# ATP5C1 (ATP synthase subunit gamma), Homo sapiens

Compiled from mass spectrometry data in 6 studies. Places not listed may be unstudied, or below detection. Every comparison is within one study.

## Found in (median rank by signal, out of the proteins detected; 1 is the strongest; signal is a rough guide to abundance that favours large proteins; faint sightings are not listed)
ReN-derived astrocytes	rank 260 of 2300 (1 study)
brain microvascular endothelial cells	rank 470 of 4400 (2 studies, 430 to 510)
LM2 cells	rank 1700 of 7400 (1 study)

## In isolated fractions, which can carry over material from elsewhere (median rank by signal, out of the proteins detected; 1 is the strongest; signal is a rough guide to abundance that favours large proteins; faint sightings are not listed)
kidney tubulointerstitium, cellular fraction	rank 58 of 2000 (1 study)
glomerulus, cellular fraction	rank 68 of 2300 (1 study)
kidney tubulointerstitium, extracellular matrix-enriched fraction	rank 100 of 1500 (1 study)
kidney organoids, cellular fraction	rank 170 of 4100 (1 study)
glomerulus, extracellular matrix-enriched fraction	rank 130 of 1100 (1 study)
kidney organoids, extracellular matrix	rank 260 of 3500 (1 study)
brain microvascular endothelial cells, extracellular vesicles	rank 550 of 2900 (1 study)

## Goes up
day 59 duct-like organoids vs day 13 pancreatic progenitors, in pancreatic cells differentiated in vitro from human embryonic stem cell line HUES8: 2.1-fold (n=3)